Small molecules identified in navel orange fruit (Citrus sinensis) by LC-MS/MS

A whole navel orange fruit was extracted and analysed by liquid chromatography with tandem mass spectrometry as part of a food metabolomics demonstration set. Compounds were named by matching their fragmentation spectra against reference libraries, so the list covers only molecules that ionised well and had library matches.

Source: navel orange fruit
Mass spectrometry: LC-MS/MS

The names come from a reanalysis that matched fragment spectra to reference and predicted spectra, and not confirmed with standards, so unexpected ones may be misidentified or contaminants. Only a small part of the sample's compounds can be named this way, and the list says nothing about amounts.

Citric acid
Feruloylagmatine
Feruloylputrescine
Isosakuranetin
Scutellarein tetramethyl ether
Tryptophan

Citric acid, the dominant organic acid of citrus juice, appears alongside two polymethoxylated or methylated flavonoids typical of citrus: isosakuranetin, the aglycone of the flavanone glycoside didymin, and scutellarein tetramethyl ether, a polymethoxyflavone concentrated in the peel. Feruloylputrescine is a hydroxycinnamic acid amide long known from orange fruit and juice. These names rest on spectral library matches rather than authentic standards, so isomeric flavonoids may not be fully resolved.